## Transmembrane and ubiquitin-like domain-containing protein 1 (TMUB1) in Homo sapiens (entries 1 to 200 of 401)

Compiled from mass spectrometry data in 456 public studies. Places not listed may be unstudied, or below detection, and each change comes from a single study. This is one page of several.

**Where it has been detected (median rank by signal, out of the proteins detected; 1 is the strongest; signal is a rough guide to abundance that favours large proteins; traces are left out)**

- jejunal enterocytes  no. 980 of 6200 (1 study)
- jejunal mucosa  no. 1200 of 6400 (1 study)
- diffuse intrinsic pontine glioma cells  no. 610 of 1200 (1 study)
- CD4+ CAR-T cells  no. 1400 of 5100 (1 study)
- RMG-1 cells  no. 1000 of 2500 (1 study)
- granulosa cells  no. 1500 of 5700 (1 study)
- jejunal enteroids  no. 1700 of 6700 (1 study)
- MFM223 and MDA-MB-231 cells  no. 1700 of 6900 (1 study)
- induced hepatocytes  no. 1700 of 5900 (1 study)
- exocrine pancreas  no. 1800 of 5800 (2 studies, 1600 to 2000)
- CD8+ CAR-T cells  no. 2000 of 6400 (1 study)
- SW1463 cells  no. 2400 of 8600 (1 study)
- KM12SM cells  no. 2200 of 6700 (1 study)
- SNU-387 cells  no. 2100 of 6300 (2 studies, 2000 to 2300)
- H460 cells  no. 2200 of 6500 (1 study)
- HMy2.C1R cells  no. 2400 of 7700 (1 study)
- CD4+ T cells  no. 2500 of 7700 (2 studies, 2400 to 2600)
- LX-2 cells  no. 2400 of 7300 (2 studies, 2000 to 2800)
- OV231 cells  no. 2400 of 7200 (1 study)
- sperm  no. 2100 of 5000 (3 studies, 2000 to 3000)
- K562 cells  no. 2400 of 6600 (14 studies, middle half 1500 to 2900)
- PEO1 cells  no. 2300 of 6300 (1 study)
- iPSC-derived cardiomyocytes  no. 2700 of 8500 (2 studies, 2300 to 3200)
- hepatocytes  no. 2000 of 4500 (5 studies, 1400 to 2800)
- glioblastoma primary cells  no. 1700 of 3200 (1 study)
- Huh7 cells (Homo sapiens with MERS coronavirus)  no. 2500 of 6900 (1 study)
- SK-N-BE(2) cells  no. 2600 of 7600 (1 study)
- liver  no. 2200 of 4900 (11 studies, middle half 2100 to 2700)
- interventricular septum  no. 2300 of 5400 (1 study)
- AML cells  no. 2500 of 6300 (2 studies)
- H1299 cells  no. 2700 of 7500 (2 studies, 2600 to 2900)
- H441 cells  no. 2800 of 7700 (2 studies, 2400 to 3200)
- lung tumor  no. 2600 of 6800 (2 studies, 2100 to 3200)
- aortic smooth muscle cells  no. 2300 of 5300 (1 study)
- KM12C cells  no. 2700 of 6800 (1 study)
- Huh7 cells  no. 2800 of 7400 (9 studies, middle half 2000 to 3800)
- 451Lu cells  no. 2100 of 4000 (1 study)
- intestinal organoid monolayers (Homo sapiens with microbial community)  no. 2700 of 6300 (1 study)
- patient-derived tumoroids  no. 2800 of 6600 (1 study)
- BE(2)-C cells  no. 2900 of 7400 (1 study)
- bone marrow plasma cells  no. 2100 of 3900 (1 study)
- SK-N-BE(2)-C cells  no. 2400 of 4700 (1 study)
- lymphoma cell lines  no. 3300 of 9100 (1 study)
- Jurkat cells  no. 3000 of 7500 (7 studies, 1900 to 4800)
- glioblastoma  no. 3100 of 8300 (2 studies, 2300 to 3900)
- pancreatic islets  no. 2600 of 5800 (2 studies, 2200 to 3100)
- KURAMOCHI cells  no. 2500 of 5100 (1 study)
- prostate cancer cells  no. 3200 of 8400 (2 studies, 3100 to 3400)
- leukemic stem/progenitor cells  no. 3100 of 7800 (1 study)
- peripheral blood mononuclear cells  no. 2700 of 5900 (2 studies, 2000 to 3500)
- RCC4 cells  no. 2800 of 6300 (1 study)
- breast  no. 3100 of 7300 (1 study)
- A2780 cells  no. 3100 of 7300 (3 studies, 2400 to 5100)
- ovarian tumor  no. 3200 of 8100 (2 studies, 2400 to 4100)
- TT cells  no. 3300 of 8100 (1 study)
- Calu-3 cells  no. 3100 of 7400 (2 studies, 2700 to 3500)
- AC16 cells  no. 2900 of 6500 (2 studies, 2600 to 3200)
- WM239A cells  no. 3100 of 7200 (1 study)
- placenta barrier model  no. 3100 of 7000 (1 study)
- OMM2.3 cells  no. 2100 of 3300 (1 study)
- ABC-1 cells  no. 2100 of 3300 (1 study)
- MCF-7 cells  no. 3300 of 8000 (7 studies, 2400 to 5900)
- macrophages  no. 2200 of 3600 (2 studies, 1800 to 2600)
- RERF-LC-KJ cells  no. 2100 of 3300 (1 study)
- HT-29 cells  no. 3200 of 7500 (5 studies, 1700 to 5000)
- skin tumor  no. 3000 of 6500 (1 study)
- THP-1 cells  no. 2900 of 6000 (5 studies, 1400 to 3900)
- neutrophils  no. 2300 of 3800 (2 studies, 1400 to 3200)
- colon organoids  no. 3300 of 7500 (1 study)
- neuroepithelial stem cells  no. 2100 of 3200 (1 study)
- A431 cells  no. 3400 of 7900 (3 studies, 2400 to 4100)
- blood  no. 2200 of 3400 (1 study)
- NCI-H2030 cells  no. 2800 of 5600 (2 studies, 2500 to 3100)
- RKO cells  no. 3200 of 7000 (3 studies, 2900 to 4800)
- PANC-1 cells  no. 3400 of 7800 (3 studies, 3200 to 3400)
- HCT116 cells  no. 3100 of 6700 (12 studies, middle half 2600 to 4100)
- Capan-2 cells  no. 2700 of 4900 (1 study)
- T cells  no. 2600 of 4800 (4 studies, 2100 to 3600)
- neural stem cells  no. 3500 of 8400 (2 studies, 2900 to 4100)
- OKF6/TERT1 cells  no. 2500 of 4100 (1 study)
- OVCAR-3 cells  no. 3600 of 8700 (2 studies, 3100 to 4100)
- SK-MEL-2 cells  no. 3100 of 6600 (1 study)
- monocyte-derived macrophages  no. 3000 of 5800 (4 studies, 2500 to 3300)
- monocyte-derived mature dendritic cells (Homo sapiens with Human alphaherpesvirus 2)  no. 2400 of 3800 (1 study)
- OE19 cells  no. 2200 of 3200 (1 study)
- HEK293 cells  no. 3300 of 7000 (25 studies, middle half 2600 to 4200)
- HEK293T cells  no. 3100 of 6400 (18 studies, middle half 2700 to 3700)
- N/TERT-1 keratinocytes  no. 3200 of 6900 (1 study)
- neural progenitor cells  no. 3400 of 7500 (2 studies, 2900 to 3900)
- JHOC-5 cells  no. 2800 of 5100 (1 study)
- BeWo b30 cells  no. 2500 of 4000 (1 study)
- U251 cells  no. 3200 of 6600 (2 studies, 2600 to 3800)
- CaOV3 cells  no. 2800 of 5000 (1 study)
- hepatocyte spheroids  no. 2400 of 3700 (1 study)
- H4 cells  no. 2800 of 5100 (1 study)
- placental villi  no. 2300 of 3200 (1 study)
- pancreatic stellate cells  no. 2600 of 4200 (1 study)
- DU145 cells  no. 3100 of 6200 (2 studies, 2900 to 3300)
- SK-MEL-28 cells  no. 4100 of 11000 (1 study)
- 22Rv1 cells  no. 3000 of 5600 (6 studies, 860 to 4000)
- Calu-3 cells (Homo sapiens with Severe acute respiratory syndrome coronavirus 2)  no. 3500 of 7500 (2 studies, 3000 to 3900)
- HEL cells  no. 3000 of 5500 (1 study)
- acute myeloid leukemia cells  no. 2600 of 4300 (1 study)
- IGROV1 cells  no. 2900 of 5200 (1 study)
- SW480 cells  no. 3500 of 7400 (6 studies, 1600 to 5300)
- pancreas  no. 3200 of 6300 (2 studies)
- LS1034 cells  no. 3600 of 7900 (1 study)
- MD55A3 cells  no. 3600 of 7700 (1 study)
- germinal vesicle oocytes  no. 3200 of 6000 (1 study)
- umbilical vein endothelial cells  no. 3200 of 6200 (2 studies, 2800 to 3700)
- OVSAHO cells  no. 2900 of 5000 (1 study)
- thoracic aorta  no. 3400 of 6800 (1 study)
- MDA-MB-231 cells  no. 3200 of 6200 (9 studies, middle half 2800 to 4200)
- U-87 MG cells  no. 3700 of 7900 (2 studies, 2900 to 4400)
- mobilized peripheral blood CD34+ cells  no. 3800 of 8300 (1 study)
- cultured cancer cells  no. 3800 of 8300 (1 study)
- iPSC-derived dopaminergic neurons  no. 3900 of 8800 (1 study)
- gingival fibroblasts (Homo sapiens with Human alphaherpesvirus 1)  no. 3000 of 5200 (1 study)
- rectal cancer  no. 2600 of 4000 (1 study)
- Huh7 cells (Homo sapiens with SARS coronavirus)  no. 3300 of 6500 (1 study)
- HEK293 Flp-In cells  no. 3800 of 8400 (1 study)
- iPSC-derived midbrain progenitor cells  no. 3400 of 6700 (1 study)
- lung adenocarcinoma cells  no. 3500 of 7100 (2 studies, 3200 to 3800)
- MIA PaCa-2 cells  no. 3700 of 7700 (2 studies, 2800 to 4600)
- SH-SY5Y cells  no. 3700 of 7500 (9 studies, middle half 3400 to 4500)
- mature monocyte-derived dendritic cells (Homo sapiens with human herpesvirus 2)  no. 2600 of 3800 (1 study)
- MDA-MB-468 cells  no. 3700 of 7400 (2 studies, 2300 to 5000)
- U2OS cells  no. 3300 of 6000 (6 studies, 2700 to 4100)
- fibroblasts  no. 3700 of 7600 (1 study)
- proximal tubular epithelial cells  no. 3400 of 6400 (1 study)
- T-REx-293 cells  no. 3600 of 7100 (2 studies, 3100 to 4100)
- Caco-2 cells (Homo sapiens with Severe acute respiratory syndrome coronavirus 2)  no. 3700 of 7400 (1 study)
- PSN1 cells  no. 4000 of 8900 (1 study)
- PC-3 cells  no. 3700 of 7500 (5 studies, 2300 to 4300)
- MEG-01 cells  no. 3700 of 7400 (1 study)
- Huh7 xenograft tumor (Homo sapiens with Mus musculus)  no. 2800 of 4400 (1 study)
- Caco-2 cells  no. 3700 of 7400 (1 study)
- hESC-derived organoids  no. 3600 of 7200 (1 study)
- induced neurons  no. 4000 of 8700 (2 studies, 2800 to 5200)
- GAMG cells  no. 3700 of 7400 (1 study)
- primary hepatocytes  no. 3200 of 5400 (2 studies, 2900 to 3500)
- breast tumor  no. 3000 of 4900 (3 studies, 2500 to 4200)
- DAOY cells  no. 3600 of 7000 (1 study)
- THP-1 macrophages  no. 3200 of 5500 (3 studies, 2400 to 3800)
- differentiated neural progenitor cells  no. 3400 of 5900 (1 study)
- A549 cells  no. 3800 of 7400 (14 studies, middle half 3000 to 4200)
- Huh7 cells (Homo sapiens with Severe acute respiratory syndrome coronavirus 2)  no. 3800 of 7600 (1 study)
- AGS cells  no. 3200 of 5300 (3 studies, 2900 to 3700)
- glioma stem cells  no. 4100 of 8500 (2 studies, 3500 to 4700)
- DLD-1 cells  no. 3900 of 7800 (4 studies, 2700 to 4300)
- kidney  no. 3600 of 6400 (1 study)
- cortical organoids  no. 3300 of 5500 (2 studies, 3000 to 3600)
- microglia  no. 3800 of 7200 (1 study)
- A549 cells (Homo sapiens with Influenza B virus)  no. 3300 of 5300 (1 study)
- SW620 cells  no. 3900 of 7300 (2 studies, 2500 to 5200)
- A549-ACE2 cells (Homo sapiens with Severe acute respiratory syndrome-related coronavirus)  no. 3100 of 4800 (1 study)
- low-grade serous ovarian carcinoma cell lines  no. 3300 of 5500 (1 study)
- SUM159PT cells  no. 3400 of 5500 (1 study)
- SEM cells  no. 4100 of 8100 (1 study)
- colorectal tumor  no. 4600 of 10000 (1 study)
- liver endothelial cells  no. 4200 of 8400 (1 study)
- prostate cancer organoids  no. 3900 of 7100 (1 study)
- KMS-34 cells  no. 3200 of 4700 (1 study)
- gastric cancer cell lines  no. 4000 of 7500 (1 study)
- liver metastasis  no. 3900 of 7000 (1 study)
- DKFZ-BT66 cells  no. 3500 of 5700 (1 study)
- A375R cells  no. 3500 of 5600 (1 study)
- MM1 cells  no. 3600 of 5900 (3 studies, 3000 to 3900)
- MV4-11 cells  no. 4000 of 7400 (3 studies, 3700 to 5100)
- dermal fibroblasts  no. 4000 of 7100 (2 studies, 2100 to 5800)
- anterior lens capsule  no. 3500 of 5500 (1 study)
- iPSC-derived astrocytes (Homo sapiens with JC polyomavirus)  no. 4100 of 7600 (1 study)
- A549-ACE2 cells  no. 3200 of 4700 (2 studies, 2900 to 3500)
- OV81.2 cells  no. 4000 of 7200 (1 study)
- ES-2 cells  no. 3300 of 4800 (1 study)
- HUVEC-CS cells  no. 3600 of 5900 (1 study)
- 2-cell embryo  no. 3700 of 6100 (1 study)
- IMR-90 cells  no. 4100 of 7500 (1 study)
- HepG2 cells  no. 4200 of 7800 (9 studies, middle half 2500 to 4700)
- T24 cells  no. 4200 of 7700 (2 studies, 3500 to 4900)
- kidney tubules  no. 3400 of 5000 (1 study)
- exocrine pancreas parenchyma  no. 3700 of 5900 (1 study)
- articular chondrocytes  no. 4100 of 7200 (1 study)
- aortic endothelial cells  no. 4400 of 8600 (1 study)
- blood outgrowth endothelial cells  no. 4400 of 8300 (1 study)
- A549 cells (Homo sapiens with Influenza A virus)  no. 4500 of 8600 (3 studies, 3600 to 5600)
- SU.86.86 cells  no. 4300 of 7900 (1 study)
- BT-20 cells  no. 4400 of 8100 (1 study)
- KM12 cells  no. 4000 of 6700 (1 study)
- HT-1080 cells  no. 4000 of 6600 (2 studies, 3300 to 4600)
- EGI-1 cells  no. 3700 of 5800 (1 study)
- peripheral blood leukemia cells  no. 3700 of 5800 (1 study)
- LP-1 cells  no. 4400 of 8100 (1 study)
- Hep3B2.1-7 cells  no. 4000 of 6600 (1 study)
- EA.hy926 cells  no. 4400 of 7900 (2 studies, 4300 to 4500)
- enteroids  no. 3900 of 6300 (1 study)
- melanoma cells  no. 4300 of 7400 (1 study)
- Ramos cells  no. 4000 of 6600 (3 studies, 2800 to 4600)
- HAP1 cells  no. 4200 of 7100 (5 studies, 3200 to 5300)
- A549-ACE2 cells (Homo sapiens with Severe acute respiratory syndrome coronavirus 2)  no. 3700 of 5400 (2 studies, 3300 to 4000)